CgPICR_002480 (Citrate synthase), Cricetulus griseus

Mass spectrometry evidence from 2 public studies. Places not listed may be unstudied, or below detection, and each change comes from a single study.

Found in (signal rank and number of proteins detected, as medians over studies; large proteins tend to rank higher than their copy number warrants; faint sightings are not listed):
  V79 cells: no. 180 of 2200 (1 study)
  CHO cells: no. 140 of 1100 (1 study)

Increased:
  concentrated feed (hyperosmolality) vs control medium addition, day 6, in CHO DP-12 cells in fed-batch suspension culture, day 6: 1.9-fold (n=4)
  concentrated feed (hyperosmolality) vs control medium addition, day 8, in CHO DP-12 cells in fed-batch suspension culture, day 8: 1.8-fold (n=4)